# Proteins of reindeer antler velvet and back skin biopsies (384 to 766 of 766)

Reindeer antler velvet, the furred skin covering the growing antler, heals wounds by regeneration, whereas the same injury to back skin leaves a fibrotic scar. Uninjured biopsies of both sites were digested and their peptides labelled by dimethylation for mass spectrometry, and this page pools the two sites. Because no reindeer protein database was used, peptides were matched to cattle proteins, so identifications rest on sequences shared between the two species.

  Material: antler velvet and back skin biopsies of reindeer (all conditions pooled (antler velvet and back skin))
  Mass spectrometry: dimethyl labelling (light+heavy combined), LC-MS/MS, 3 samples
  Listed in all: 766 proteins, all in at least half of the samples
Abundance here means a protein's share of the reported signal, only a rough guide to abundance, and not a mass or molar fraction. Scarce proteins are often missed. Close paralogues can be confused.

rank	symbol	accession	protein name	share (ppm)	seen in
384	ACTR1A	F2Z4F0	Actin related protein 1A	140	3/3
385	CAPZA1	A4FUA8	F-actin-capping protein subunit alpha-1	140	3/3
386	MYOM2	E1BF23	Myomesin 2	140	2/3
387	TPT1	Q5E984	Translationally-controlled tumor protein	130	3/3
388	SRSF1	Q0VCY7	Serine/arginine-rich splicing factor 1	130	3/3
389	MT-CO2	P68530	Cytochrome c oxidase subunit 2	130	3/3
390	THBS2	Q95116	Thrombospondin-2	130	3/3
391	HNRNPD	A5D9H5	Heterogeneous nuclear ribonucleoprotein D0	130	3/3
392	RPL7	Q58DT1	Large ribosomal subunit protein uL30	130	3/3
393	PSMB6	Q3MHN0	Proteasome subunit beta type-6	130	3/3
394	EPB41	Q9N179	Protein 4.1	130	2/3
395	ATP1A1/ATP1A2	Q08DA1	Sodium/potassium-transporting ATPase subunit alpha-1	130	3/3
396	MFAP4	P55918	Microfibril-associated glycoprotein 4	130	2/3
397	A0A3Q1LV73	A0A3Q1LV73		130	3/3
398	CRYZ	O97764	Zeta-crystallin	130	3/3
399	FTH1	O46414	Ferritin heavy chain	130	3/3
400	TUBB2B	Q6B856	Tubulin beta-2B chain	120	3/3
401	ALYREF	Q3T0I4	THO complex subunit 4	120	3/3
402	CRIP2	Q0VFX8	Cysteine-rich protein 2	120	3/3
403	SRSF2	Q3MHR5	Serine/arginine-rich splicing factor 2	120	3/3
404	HSPA4	E1BBY7	Heat shock 70 kDa protein 4	120	3/3
405	RHOA	P61585	Transforming protein RhoA	120	3/3
406	FASN	Q71SP7	Fatty acid synthase	120	3/3
407	SERBP1	A1L5B7	SERPINE1 mRNA binding protein 1	120	3/3
408	OXCT1	A0A3Q1N4X8	Succinyl-CoA:3-ketoacid-coenzyme A transferase	120	3/3
409	HNRNPH3	E1BB17	Heteroous nuclear ribonucleoprotein H3	120	3/3
410	RTN4	Q1RMR8	Reticulon	120	3/3
411	P3H1	A4FUY3	procollagen-proline 3-dioxygenase	120	3/3
412	CAPN1	Q27970	Calpain-1 catalytic subunit	120	3/3
413	A0A3Q1M2E5	A0A3Q1M2E5		120	2/3
414	ERH	Q3SZC0	Enhancer of rudimentary homolog	120	3/3
415	KHSRP	A0A3Q1NE05	Far upstream element-binding protein 2	120	3/3
416	ARF3/ARF2/ARF1	Q5E9I6	ADP-ribosylation factor 3	120	3/3
417	GOT1	P33097	Aspartate aminotransferase, cytoplasmic	120	2/3
418	CLU	P17697	Clusterin	120	3/3
419	AFM	G3MYZ3	Afamin	120	3/3
420	EZR	P31976	Ezrin	120	2/3
421	CCT7	Q2NKZ1	T-complex protein 1 subunit eta	120	2/3
422	DPP3	Q58CS3	Dipeptidyl peptidase 3	110	3/3
423	FAM180B	A0A3Q1M335	Family with sequence similarity 180 member B	110	3/3
424	RPL11	Q3T087	Large ribosomal subunit protein uL5	110	3/3
425	CCT3	Q3T0K2	T-complex protein 1 subunit gamma	110	3/3
426	DDX39B	Q3T147	Spliceosome RNA helicase DDX39B	110	3/3
427	FBLN5	Q5EA62	Fibulin-5	110	2/3
428	APEX1	P23196	DNA repair nuclease/redox regulator APEX1	110	3/3
429	LRRC59	Q5E9X4	Leucine-rich repeat-containing protein 59	110	3/3
430	BCAP31	Q5E9F1	B-cell receptor-associated protein	110	3/3
431	DBI	P07107	Acyl-CoA-binding protein	110	3/3
432	RPS12	Q76I81	Small ribosomal subunit protein eS12	110	2/3
433	BASP1	P80724	Brain acid soluble protein 1	110	3/3
434	PSMA5	Q5E987	Proteasome subunit alpha type-5	100	3/3
435	AHCY	Q3MHL4	Adenosylhomocysteinase	100	3/3
436	KRT27	Q0P5J6	Keratin, type I cytoskeletal 27	100	3/3
437	SYNCRIP	A0A3Q1M326	Synaptotagmin binding cytoplasmic RNA interacting protein	100	3/3
438	GARS1	A5D7A2	Glycine--tRNA ligase	100	3/3
439	SH3BGRL	Q58DU7	Adapter SH3BGRL	100	3/3
440	KPNB1	E1BFV0	Importin subunit beta-1	100	3/3
441	PEPD	F6Q234	Xaa-Pro dipeptidase	100	3/3
442	COPG1	P53620	Coatomer subunit gamma-1	100	3/3
443	ST13	A7E3S8	Heat shock 70kD protein binding protein	100	3/3
444	RPL26	P61257	Large ribosomal subunit protein uL24	100	3/3
445	NME1-2/NME1-1	P52175	Nucleoside diphosphate kinase A 2	100	3/3
446	SERPINA5	Q9N2I2	Plasma serine protease inhibitor	100	3/3
447	MRC2	F1MPD1	Mannose receptor C-type 2	100	3/3
448	PCBP2	A0A3Q1M0T4	Poly(rC) binding protein 2	99	2/3
449	PA2G4	Q3ZBH5	Proliferation-associated protein 2G4	99	3/3
450	CKB	Q5EA61	Creatine kinase B-type	98	3/3
451	EEF1B	Q5E983	Elongation factor 1-beta	98	3/3
452	MAN2B1	Q29451	Lysosomal alpha-mannosidase	97	3/3
453	CAPZB	P79136	F-actin-capping protein subunit beta	97	3/3
454	OAT	Q3ZCF5	Ornithine aminotransferase, mitochondrial	96	3/3
455	SERPIND1	A6QPP2	SERPIND1 protein	96	3/3
456	RPL12	P61284	Large ribosomal subunit protein uL11	95	3/3
457	NAP1L1	A6H767	Nucleosome assembly protein 1-like 1	95	3/3
458	SRSF3	Q3SZR8	Serine/arginine-rich splicing factor 3	95	3/3
459	DSP	E1BKT9	Desmoplakin	95	2/3
460	UQCRC2	P23004	Cytochrome b-c1 complex subunit 2, mitochondrial	93	3/3
461	ANPEP	P79098	Aminopeptidase N	92	3/3
462	SDHA	P31039	Succinate dehydrogenase [ubiquinone] flavoprotein subunit, mitochondrial	92	3/3
463	SMG7	F1N4M5	Nonsense-mediated mRNA decay factor	92	2/3
464	CLTA	P04973	Clathrin light chain A	92	3/3
465	NDUFS1	P15690	NADH-ubiquinone oxidoreductase 75 kDa subunit, mitochondrial	91	3/3
466	UGDH	P12378	UDP-glucose 6-dehydrogenase	91	3/3
467	SNX2	Q2TBW7	Sorting nexin-2	90	3/3
468	CAPN2	Q27971	Calpain-2 catalytic subunit	90	3/3
469	RAP1B	P61223	Ras-related protein Rap-1b	89	2/3
470	DDOST	A6QPY0	Dolichyl-diphosphooligosaccharide--protein glycosyltransferase 48 kDa subunit	89	3/3
471	FUS	Q28009	RNA-binding protein FUS	88	2/3
472	CCT8	Q3ZCI9	T-complex protein 1 subunit theta	87	3/3
473	HNRNPF	Q5E9J1	Heterogeneous nuclear ribonucleoprotein F	87	3/3
474	NIBAN1	F1N2F1	Niban apoptosis regulator 1	87	3/3
475	ARPC1B	Q58CQ2	Actin-related protein 2/3 complex subunit 1B	86	3/3
476	EIF5A	Q6EWQ7	Eukaryotic translation initiation factor 5A-1	86	3/3
477	JUP	Q8SPJ1	Junction plakoglobin	86	3/3
478	SPON1	Q9GLX9	Spondin-1	85	3/3
479	CTSH	Q3T0I2	Pro-cathepsin H	85	3/3
480	NNT	P11024	NAD(P) transhydrogenase, mitochondrial	84	3/3
481	PSMA2	Q3T0Y5	Proteasome subunit alpha type-2	83	3/3
482	RAB5C	Q58DS9	Ras-related protein Rab-5C	83	3/3
483	YWHAH	P68509	14-3-3 protein eta	83	3/3
484	LRRK2	E1BPU0	Leucine-rich repeat serine/threonine-protein kinase 2	82	3/3
485	SUB1	A7YWC6	Activated RNA polymerase II transcriptional coactivator p15	82	3/3
486	SEPTIN8	Q0VCP4	Septin-8	80	2/3
487	ACAT2	Q1JPB6	Acetyl-Coenzyme A acetyltransferase 2	80	3/3
488	MACROH2A1	A0A3Q1LZ47	Core histone macro-H2A	80	3/3
489	HNRNPL	E1BIB4	Heteroous nuclear ribonucleoprotein L	79	3/3
490	S100A2	P10462	Protein S100-A2	79	2/3
491	E1BMW9	E1BMW9		78	3/3
492	CYB5A	P00171	Cytochrome b5	78	2/3
493	SUN2	A6QLV1	UNC84B protein	78	3/3
494	RBM3	F6RBQ9	RNA binding motif protein 3	78	2/3
495	TN-X	O18977	Tenascin-X	78	2/3
496	ANXA8	Q95L54	Annexin A8	77	3/3
497	LMAN1	F1ME46	Lectin, mannose binding 1	76	2/3
498	SARS1	Q9GMB8	Serine--tRNA ligase, cytoplasmic	76	3/3
499	RTCB	Q5E9T9	RNA-splicing ligase RtcB homolog	75	3/3
500	RPS17	A5PK63	Small ribosomal subunit protein eS17	74	3/3
501	IMMT	F1MXX0	MICOS complex subunit MIC60	74	2/3
502	ARF4	Q3SZF2	ADP-ribosylation factor 4	74	3/3
503	Q29437	Q29437	Primary amine oxidase, liver isozyme	73	3/3
504	PFKL	A1A4J1	ATP-dependent 6-phosphofructokinase, liver type	73	2/3
505	HADH	Q2KJC5	Hydroxyacyl-coenzyme A dehydrogenase, mitochondrial	72	3/3
506	OGDH	Q148N0	2-oxoglutarate dehydrogenase complex component E1	72	2/3
507	COL5A1	G3MZI7	Collagen type V alpha 1 chain	72	2/3
508	AK1	P00570	Adenylate kinase isoenzyme 1	71	2/3
509	ASPH	Q28056	Aspartyl/asparaginyl beta-hydroxylase	71	2/3
510	APEH	P80227	Acylamino-acid-releasing enzyme	70	3/3
511	PREX1	A0A3Q1LME9	Phosphatidylinositol 3,4,5-trisphosphate-dependent Rac exchanger 1 protein	70	2/3
512	PSMA6	Q2YDE4	Proteasome subunit alpha type-6	70	3/3
513	RIDA	Q3T114	2-iminobutanoate/2-iminopropanoate deaminase	70	3/3
514	VCAN	P81282	Versican core protein	70	3/3
515	PHGDH	Q5EAD2	D-3-phosphoglycerate dehydrogenase	70	2/3
516	ADD1	A0A3Q1N7L7	Alpha-adducin	69	2/3
517	HNRNPAB	Q3ZC44	Heterogeneous nuclear ribonucleoprotein A/B	68	3/3
518	DLST	P11179	Dihydrolipoyllysine-residue succinyltransferase component of 2-oxoglutarate dehydrogenase complex, mitochondrial	68	3/3
519	CAVIN3	A4FV37	Caveolae-associated protein 3	67	2/3
520	FH	A0A3Q1LY08	Fumarate hydratase, mitochondrial	67	3/3
521	PDE1C	A0A3Q1N4S8	Phosphodiesterase	67	2/3
522	PICALM	A0A3Q1N8I6	Phosphatidylinositol binding clathrin assembly protein	66	3/3
523	CAST	Q52ZH0	Calpastatin	65	3/3
524	TMED10	Q5E971	Transmembrane emp24 domain-containing protein 10	65	3/3
525	EPRS1	G3X6L9	Bifunctional glutamate/proline--tRNA ligase	65	3/3
526	G3N0T8	G3N0T8	Large ribosomal subunit protein uL6	65	3/3
527	ADD3	Q08E01	Adducin 3	65	3/3
528	MYH14	F1MM57	Myosin heavy chain 14	65	2/3
529	ACLY	Q32PF2	ATP-citrate synthase	64	3/3
530	EFHD2	A5D7A0	EF-hand domain-containing protein D2	64	2/3
531	NONO	Q2KJ42	Non-POU domain-containing octamer-binding protein	64	3/3
532	ATP5PB	P13619	ATP synthase peripheral stalk subunit b, mitochondrial	64	2/3
533	CORO1C	A2VDN8	Coronin	64	3/3
534	PTPA	Q2KJ44	Serine/threonine-protein phosphatase 2A activator	63	2/3
535	NID1	A6QNS6	Nidogen-1	63	3/3
536	UGP2	Q07130	UTP--glucose-1-phosphate uridylyltransferase	63	3/3
537	EPPK1	A0A3Q1LMV9	Epiplakin 1	63	3/3
538	FAP	A5D7B7	Prolyl endopeptidase FAP	62	2/3
539	RPL17	Q3T025	Large ribosomal subunit protein uL22	62	3/3
540	HNRNPR	A3KMV6	HNRNPR protein	62	3/3
541	RPL10A	Q5E9E6	Large ribosomal subunit protein uL1	61	3/3
542	PDLIM7	Q3SX40	PDZ and LIM domain protein 7	61	3/3
543	UQCRC1	P31800	Cytochrome b-c1 complex subunit 1, mitochondrial	60	3/3
544	UBE2L3	Q3MHP1	Ubiquitin-conjugating enzyme E2 L3	60	3/3
545	ITIH4	Q3T052	Inter-alpha-trypsin inhibitor heavy chain H4	60	2/3
546	KRT72	Q148H8	Keratin, type II cytoskeletal 72	60	2/3
547	CKMT1	Q9TTK8	Creatine kinase U-type, mitochondrial	59	2/3
548	G3BP1	Q32LC7	Ras GTPase-activating protein-binding protein 1	59	3/3
549	MYO1C	Q27966	Unconventional myosin-Ic	58	3/3
550	EHD1	Q5E9R3	EH domain-containing protein 1	58	3/3
551	LAMB2	E1BDK6	Laminin subunit beta-2	58	2/3
552	RPS9	A6QLG5	Small ribosomal subunit protein uS4	58	3/3
553	RPS26	Q56JV1	Small ribosomal subunit protein eS26	58	3/3
554	SBSN	A6QQF6	Suprabasin	58	3/3
555	C8B	F1N102	Complement component C8 beta chain	58	3/3
556	CLIC4	Q9XSA7	Chloride intracellular channel protein 4	58	3/3
557	PGLS	Q2TBQ8	6-phosphogluconolactonase	57	3/3
558	ACO1	Q0VCU1	Cytoplasmic aconitate hydratase	57	3/3
559	AARS1	A6QLT9	Alanine--tRNA ligase	57	3/3
560	PSMA7	Q3ZBG0	Proteasome subunit alpha type-7	57	3/3
561	MMP2	Q9GLE5	72 kDa type IV collagenase	56	3/3
562	DLD	F1N206	Dihydrolipoyl dehydrogenase, mitochondrial	55	2/3
563	ANXA11	P27214	Annexin A11	55	3/3
564	KRT35	Q0P5J7	Keratin, type I cuticular Ha5	55	2/3
565	ATP5PD	P13620	ATP synthase peripheral stalk subunit d, mitochondrial	54	3/3
566	EIF4H	Q1JPH6	Eukaryotic translation initiation factor 4H	54	2/3
567	VASP	Q2TA49	Vasodilator-stimulated phosphoprotein	54	2/3
568	RPN2	Q3SZI6	Dolichyl-diphosphooligosaccharide--protein glycosyltransferase subunit 2	54	2/3
569	ALDH1L2	E1BDG9	10-formyltetrahydrofolate dehydrogenase	54	3/3
570	PSMC2	Q5E9F9	26S proteasome regulatory subunit 7	54	3/3
571	S100A16	Q0VCM0	Protein S100-A16	53	3/3
572	FBN1	P98133	Fibrillin-1	53	3/3
573	ALDH7A1	Q2KJC9	Alpha-aminoadipic semialdehyde dehydrogenase	53	3/3
574	G6PD	F1MMK2	Glucose-6-phosphate 1-dehydrogenase	52	3/3
575	EIF3A	E1B7R4	Eukaryotic translation initiation factor 3 subunit A	52	3/3
576	DBN1	Q1RMT6	Drebrin	52	3/3
577	GCSH	P20821	Glycine cleavage system H protein, mitochondrial	52	2/3
578	CBR3	Q0VC97	Carbonyl reductase (NADPH)	51	2/3
579	LTA4H	Q3SZH7	Leukotriene A-4 hydrolase	51	2/3
580	APOD	Q32KY0	Apolipoprotein D	51	2/3
581	ARCN1	P53619	Coatomer subunit delta	51	3/3
582	HMGN2	P02313	Non-histone chromosomal protein HMG-17	51	3/3
583	GMPR2	F1MCZ0	GMP reductase	51	3/3
584	MYLK	Q28824	Myosin light chain kinase, smooth muscle	51	2/3
585	APOE	Q03247	Apolipoprotein E	50	2/3
586	RAB5B	F1MNI4	RAB5B, member RAS onco family	50	2/3
587	VAPA	Q0VCY1	Vesicle-associated membrane protein-associated protein A	50	3/3
588	TCP1	Q32L40	T-complex protein 1 subunit alpha	50	3/3
589	HADHB	O46629	Trifunctional enzyme subunit beta, mitochondrial	50	3/3
590	DYNC1I2	Q0III3	Cytoplasmic dynein 1 intermediate chain 2	50	3/3
591	PLIN4	A0A3Q1MBG9	Perilipin-4	49	2/3
592	CORO1A	Q92176	Coronin-1A	49	3/3
593	PSME1	Q4U5R3	Proteasome activator complex subunit 1	49	3/3
594	CTSC	Q3ZCJ8	Dipeptidyl peptidase 1	49	2/3
595	P3H4	F1MC10	Endoplasmic reticulum protein SC65	49	3/3
596	WARS1	P17248	Tryptophan--tRNA ligase, cytoplasmic	49	3/3
597	PGRMC1	Q17QC0	Membrane-associated progesterone receptor component 1	49	2/3
598	SEC24D	F1MV07	SEC24 homolog D, COPII coat complex component	48	3/3
599	ALOX15	P27479	Polyunsaturated fatty acid lipoxygenase ALOX15	48	2/3
600	RAB7A	Q3T0F5	Ras-related protein Rab-7a	48	3/3
601	USP5	F1N3P2	Ubiquitin carboxyl-terminal hydrolase	48	3/3
602	GNB1	P62871	Guanine nucleotide-binding protein G(I)/G(S)/G(T) subunit beta-1	48	3/3
603	ILF3	A0A3Q1LQQ5	Interleukin enhancer binding factor 3	48	3/3
604	DBNL	A6H7G2	Drebrin-like protein	48	2/3
605	RPS10	Q3T0F4	Small ribosomal subunit protein eS10	47	3/3
606	SEC22B	Q3T0L9	Vesicle-trafficking protein SEC22b	47	2/3
607	IDH3A	P41563	Isocitrate dehydrogenase [NAD] subunit alpha, mitochondrial	47	3/3
608	PGRMC2	A5PJQ6	Membrane-associated progesterone receptor component 1	47	3/3
609	SRI	F6QQY9	Sorcin	47	3/3
610	CD276	F1N2H6	CD276 antigen	47	2/3
611	MKI67	E1BPD7	Marker of proliferation Ki-67	46	2/3
612	CPNE3	A5PJY9	Copine-3	46	3/3
613	PSMA1	Q3T0X5	Proteasome subunit alpha type-1	46	2/3
614	CCDC80	A0A3Q1MGD6	Coiled-coil domain-containing protein 80	46	2/3
615	NID2	F1MF97	Nidogen-2	45	2/3
616	COX5A	P00426	Cytochrome c oxidase subunit 5A, mitochondrial	44	2/3
617	FTL	O46415	Ferritin light chain	44	3/3
618	ACSF2	Q17QJ1	Medium-chain acyl-CoA ligase ACSF2, mitochondrial	44	3/3
619	RPLP0	Q95140	Large ribosomal subunit protein uL10	43	3/3
620	SMARCC2	A0A3Q1LVW2	SWI/SNF related, matrix associated, actin dependent regulator of chromatin subfamily c member 2	43	2/3
621	SNX3	Q1RMH8	Sorting nexin-3	43	3/3
622	KRT10	P06394	Keratin, type I cytoskeletal 10	43	2/3
623	GLIPR2	Q0VCH9	Golgi-associated plant pathogenesis-related protein 1	43	2/3
624	SYNPO2	A4IFK4	Synaptopodin-2	42	3/3
625	C4A	E1BH06	Complement component 4A	42	3/3
626	CCT6A/CCT6B	Q3MHL7	T-complex protein 1 subunit zeta	42	3/3
627	PTGFRN	F1MT41	Prostaglandin F2 receptor negative regulator	41	3/3
628	DDX5	A0A3Q1M155	Probable ATP-dependent RNA helicase DDX5	41	3/3
629	PLOD1	O77588	Procollagen-lysine,2-oxoglutarate 5-dioxygenase 1	41	3/3
630	NDRG1	Q3SYX0	Protein NDRG1	41	3/3
631	ARPC3	Q3T035	Actin-related protein 2/3 complex subunit 3	41	3/3
632	DNM1	Q08DF4	Dynamin-1	40	2/3
633	THBS4	Q3SWW8	Thrombospondin-4	40	3/3
634	PPP2R1A	Q32PI5	Serine/threonine-protein phosphatase 2A 65 kDa regulatory subunit A alpha isoform	40	3/3
635	TUFM	P49410	Elongation factor Tu, mitochondrial	40	2/3
636	C2	Q3SYW2	Complement C2	39	3/3
637	RPL18	Q5E973	Large ribosomal subunit protein eL18	39	2/3
638	PYCR1/PYCR2	Q58DT4	Pyrroline-5-carboxylate reductase 1, mitochondrial	39	3/3
639	SFRP4	Q17QP5	Secreted frizzled-related protein 4	38	2/3
640	TMPO	F1MSQ9	Thymopoietin	38	2/3
641	CLTB	P04975	Clathrin light chain B	38	3/3
642	ATP6V1A	P31404	V-type proton ATPase catalytic subunit A	38	2/3
643	SCIN	Q28046	Scinderin	37	3/3
644	TNS1	Q9GLM4	Tensin-1	37	2/3
645	MYH6	F1N2G0	Myosin-6	37	2/3
646	SET	Q2TBR3	SET nuclear oncogene	37	3/3
647	LMAN2	A6QP36	LMAN2 protein	36	2/3
648	SKP1	Q3ZCF3	S-phase kinase-associated protein 1	36	3/3
649	SRPX	Q32KV1	Sushi-repeat-containing protein, X-linked	36	2/3
650	PLG	P06868	Plasminogen	36	2/3
651	LAMB1	F1MNT4	Laminin subunit beta-1	36	2/3
652	TMED2	C3V9V7	RNP24	36	2/3
653	SDHB	Q3T189	Succinate dehydrogenase [ubiquinone] iron-sulfur subunit, mitochondrial	35	2/3
654	SCARA5	A5PJQ2	Scavenger receptor class A member 5	35	2/3
655	RANBP1	Q3T0M7	Ran-specific GTPase-activating protein	35	2/3
656	CPNE1	Q08DB4	Copine-1	34	3/3
657	C5	F1MY85	Complement C5	34	2/3
658	PRKAR2A	P00515	cAMP-dependent protein kinase type II-alpha regulatory subunit	34	3/3
659	TXNL1	A0A3Q1LKV8	Thioredoxin like 1	33	2/3
660	DDX1	Q0IIK5	ATP-dependent RNA helicase DDX1	33	2/3
661	AP2B1	P63009	AP-2 complex subunit beta	32	3/3
662	RPL23	Q3T057	Large ribosomal subunit protein uL14	32	2/3
663	USO1	P41541	General vesicular transport factor p115	32	3/3
664	LBP	Q2TBI0	Lipopolysaccharide-binding protein	32	3/3
665	MAP1B	A0A3Q1MTY6	Microtubule associated protein 1B	32	2/3
666	VWF	F5XVA9	von Willebrand factor	31	3/3
667	LOC525947	Q2HJF0	Serotransferrin-like	31	2/3
668	HSPE1	P61603	10 kDa heat shock protein, mitochondrial	31	2/3
669	MLEC	A6H797	Malectin	31	2/3
670	CDC37	Q5EAC6	Hsp90 co-chaperone Cdc37	31	2/3
671	CFD	Q3T0A3	Complement factor D	31	3/3
672	CNTNAP5	A0A3Q1M159	Contactin associated protein family member 5	31	2/3
673	Q27996	Q27996	Lysozyme C, tracheal isozyme	31	2/3
674	HEBP1	Q148C9	Heme-binding protein 1	31	2/3
675	EIF1AX	Q32LC3	Eukaryotic translation initiation factor 4C	30	2/3
676	PDHB	P11966	Pyruvate dehydrogenase E1 component subunit beta, mitochondrial	30	3/3
677	CORO1B	H7BWW0	Coronin	30	3/3
678	RSU1	Q5E9C0	Ras suppressor protein 1	30	2/3
679	ATP6V1B2	P31408	V-type proton ATPase subunit B, brain isoform	29	3/3
680	RPL13A	Q3SZ90	Large ribosomal subunit protein uL13	29	3/3
681	RPS24	Q56JU9	Small ribosomal subunit protein eS24	29	3/3
682	MYOF	F1N3I4	Myoferlin	29	3/3
683	ALDH18A1	Q2KJH7	Delta-1-pyrroline-5-carboxylate synthase	29	2/3
684	NDUFV2	P04394	NADH dehydrogenase [ubiquinone] flavoprotein 2, mitochondrial	28	3/3
685	HNRNPDL	A0A3Q1NLI5	Heterogeneous nuclear ribonucleoprotein D-like	28	2/3
686	ATP5PF	P02721	ATP synthase peripheral stalk subunit F6, mitochondrial	28	2/3
687	CTTN	A0A3Q1LU90	Src substrate cortactin	28	2/3
688	MAPRE1	Q3ZBD9	Microtubule-associated protein RP/EB family member 1	27	3/3
689	PGM3	Q2KIQ1	Phosphoacetylglucosamine mutase	27	2/3
690	DHX9	Q28141	ATP-dependent RNA helicase A	27	3/3
691	SERPINF2	P28800	Alpha-2-antiplasmin	26	2/3
692	PAFAH1B2P68402	P68401	Platelet-activating factor acetylhydrolase IB subunit alpha2	26	3/3
693	PABPC1	P61286	Polyadenylate-binding protein 1	26	2/3
694	EIF2S2	Q5E9D0	Eukaryotic translation initiation factor 2 subunit 2	26	2/3
695	SERPINB6	O02739	Serpin B6	26	2/3
696	COLEC12	A6QP79	Collectin-12	26	2/3
697	DYNC1H1	E1BDX8	Cytoplasmic dynein 1 heavy chain 1	25	2/3
698	SSB	P10881	Lupus La protein homolog	25	3/3
699	RRAS	Q2TBH2	RAS related	25	2/3
700	HINT1	P62958	Adenosine 5'-monophosphoramidase HINT1	25	2/3
701	SH3GL1	Q2KJA1	Endophilin-A2	25	3/3
702	OTUB1	Q3T0Y1	Ubiquitin thioesterase	25	2/3
703	GUSB	A0A3Q1LMC1	Beta-glucuronidase	25	2/3
704	PMM2	Q3SZJ9	Phosphomannomutase 2	25	2/3
705	FUBP1	A0A3Q1MKT5	Far upstream element binding protein 1	25	2/3
706	CAPZA2	Q5E997	F-actin-capping protein subunit alpha-2	24	3/3
707	RPL18A	Q3T003	Large ribosomal subunit protein eL20	24	2/3
708	LIMA1	A0A3Q1M208	LIM domain and actin binding 1	23	2/3
709	CLUH	A0A3Q1LJJ5	Clustered mitochondria protein homolog	23	2/3
710	KPNA4	C1JZ67	Importin subunit alpha	23	2/3
711	ATP2B4	D3K0R6	Plasma membrane calcium-transporting ATPase 4	23	2/3
712	CAND1	A7MBJ5	Cullin-associated NEDD8-dissociated protein 1	23	3/3
713	VDAC3	Q9MZ13	Non-selective voltage-gated ion channel VDAC3	23	2/3
714	CYC1	P00125	Cytochrome c1, heme protein, mitochondrial	23	2/3
715	CNRIP1	Q17QM9	CB1 cannabinoid receptor-interacting protein 1	23	2/3
716	STIP1	Q3ZBZ8	Stress-induced-phosphoprotein 1	22	2/3
717	HNRNPA0	F6RSR1	Heterogeneous nuclear ribonucleoprotein A0	22	2/3
718	NDUFV1	P25708	NADH dehydrogenase [ubiquinone] flavoprotein 1, mitochondrial	22	3/3
719	PSMC3	F1MWE0	Proteasome 26S subunit, ATPase 3	22	3/3
720	APMAP	Q3T0E5	Adipocyte plasma membrane-associated protein	22	2/3
721	PPL	A0A3Q1LVG3	Periplakin	22	2/3
722	G3MXS5	G3MXS5		21	2/3
723	COTL1	Q2HJ57	Coactosin-like protein	21	2/3
724	PTK7	F1MWK8	Inactive tyrosine-protein kinase 7	21	2/3
725	CTNNA1	Q3MHM6	Catenin alpha-1	20	3/3
726	HSD17B10	O02691	3-hydroxyacyl-CoA dehydrogenase type-2	20	2/3
727	PSMB1	Q2TBX6	Proteasome subunit beta type-1	20	3/3
728	RPL23A	Q24JY1	Large ribosomal subunit protein uL23	20	2/3
729	DCTN2	Q3ZCF0	Dynactin subunit 2	18	2/3
730	PPA1	P37980	Inorganic pyrophosphatase	18	2/3
731	LOC132344312	G5E6D6	Large ribosomal subunit protein eL21	18	2/3
732	STAT1	B0JYL6	Signal transducer and activator of transcription	17	2/3
733	RCN2	Q0VCQ9	Reticulocalbin-2	17	2/3
734	TPD52L2	Q3SYU8	Tumor protein D52-like 2	17	3/3
735	RUVBL1	A7MBG8	RuvB-like helicase	17	2/3
736	CPM	A7MBD9	Carboxypeptidase M	16	2/3
737	KANK2	Q1LZH7	KN motif and ankyrin repeat domain-containing protein 2	16	2/3
738	PHB1	Q3T165	Prohibitin 1	16	2/3
739	BTF3	Q56JY8	Transcription factor BTF3	16	2/3
740	QSOX1	A6QQA8	Sulfhydryl oxidase	16	3/3
741	AIMP1	A0A3Q1MI13	Aminoacyl tRNA synthetase complex interacting multifunctional protein 1	16	2/3
742	EIF2S1	P68102	Eukaryotic translation initiation factor 2 subunit 1	16	2/3
743	DPEP1	Q3SZM7	Dipeptidase 1	16	2/3
744	LMO7	A0A3Q1MHZ6	LIM domain 7	15	2/3
745	CEP290	Q9TU23	Centrosomal protein of 290 kDa	15	2/3
746	SAFB	A5PJP2	SAFB protein	15	2/3
747	NAXE	Q6QRN6	NAD(P)H-hydrate epimerase	15	3/3
748	CTNNB1	Q0VCX4	Catenin beta-1	15	2/3
749	STAT3	P61635	Signal transducer and activator of transcription 3	15	2/3
750	PITPNB	Q9TR36	Phosphatidylinositol transfer protein beta isoform	14	2/3
751	POR	Q3SYT8	NADPH--cytochrome P450 reductase	14	2/3
752	SRRM2	A0A3Q1MP73	Serine/arginine repetitive matrix 2	14	2/3
753	NUMA1	F1N7I5	Nuclear mitotic apparatus protein 1	13	2/3
754	DNAJB11	Q3ZBA6	DnaJ homolog subfamily B member 11	13	2/3
755	PODN	E1BHH6	Podocan	13	2/3
756	PARVA	F6QTA8	Parvin alpha	12	2/3
757	EFTUD2	A4FUD3	116 kDa U5 small nuclear ribonucleoprotein component	12	2/3
758	TUBA4A	P81948	Tubulin alpha-4A chain	11	2/3
759	GALM	Q5EA79	Galactose mutarotase	11	2/3
760	APOA2	P81644	Apolipoprotein A-II	11	2/3
761	LOC509283	E1BHN4	E3 ubiquitin-protein ligase RNF213	11	2/3
762	PTMA	P01252	Prothymosin alpha	11	2/3
763	EIF4G1	A0A3Q1MNM7	Eukaryotic translation initiation factor 4 gamma 1	11	2/3
764	PTK2	A0A3Q1LMR7	Focal adhesion kinase 1	8.1	2/3
765	PSMD11	Q2KI42	26S proteasome non-ATPase regulatory subunit 11	6.4	2/3
766	ILF2	Q2T9Y9	Interleukin enhancer-binding factor 2	3.7	2/3